Arabidopsis thaliana ATR2 (NADPH--cytochrome P450 reductase 2)

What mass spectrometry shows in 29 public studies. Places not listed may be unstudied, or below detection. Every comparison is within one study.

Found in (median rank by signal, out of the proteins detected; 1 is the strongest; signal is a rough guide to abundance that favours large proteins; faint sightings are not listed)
  leaf epidermis (Arabidopsis thaliana with Fusarium graminearum) — #1300 of 3600 (1 study)
  leaf epidermis — #1300 of 3700 (1 study)
  leaf — #1300 of 3800 (2 studies, 1100 to 1600)
  root — #1700 of 5700 (4 studies, 820 to 2800)
  shoot — #2200 of 4100 (4 studies, 1400 to 2700)
  seedling — #2500 of 4700 (11 studies, middle half 2000 to 3100)
  cell suspension culture — #2600 of 4800 (1 study)
  cultured cells — #2700 of 5100 (2 studies, 2200 to 3200)
  whole plant — #2800 of 4600 (4 studies, 1900 to 4800)
  seed — #4700 of 7800 (1 study)

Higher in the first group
  imbibed (48 h) vs freshly harvested seeds, polysomal fraction [seeds of Arabidopsis thaliana accession Col-0]: 3.4-fold (n=3)
  150 mM NaCl for 2 days vs untreated, in Col-0 [seedlings of Arabidopsis thaliana Col-0]: 1.9-fold (n=3)
  nitrogen starvation vs control with nitrogen [Arabidopsis thaliana Col-0 plants]: 1.6-fold (n=4)
  nitrogen starvation vs control with nitrogen, in atg5 knockout [Arabidopsis thaliana plants]: 3.7-fold (n=4)
  nitrogen starvation vs control with nitrogen, in atg8 nine-gene mutant [Arabidopsis thaliana plants]: 4.8-fold (n=4)

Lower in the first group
  10 mM KNO3 vs 1 mM KNO3, in anac mutant [roots of 11-day-old Arabidopsis thaliana seedlings]: 1.7-fold (n=3)
  Cvi-0 vs Col-0, imbibed seeds, monosomal fraction [seeds of Arabidopsis thaliana accession Cvi-0 vs seeds of Arabidopsis thaliana accession Col-0]: 4.3-fold (n=3)
  cycloheximide (24 h) vs no cycloheximide (24 h), wild type [15-day-old Arabidopsis thaliana Col-0 seedlings grown on MS agar with 1% sucrose]: 1.7-fold (n=5)
  carbon starvation vs control with carbon [Arabidopsis thaliana Col-0 plants]: 1.8-fold (n=4)
  carbon starvation vs control with carbon, in atg8 nine-gene mutant [Arabidopsis thaliana plants]: 1.6-fold (n=4)

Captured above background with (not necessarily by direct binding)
  CASP1-TurboID vs cytosolic TurboID [streptavidin pull-downs from roots of Arabidopsis thaliana seedlings fed biotin]: 18-fold (n=3)
  CASP1-TurboID vs plasma membrane TurboID (SYP122) [streptavidin pull-downs from roots of Arabidopsis thaliana seedlings fed biotin]: 53-fold (n=3)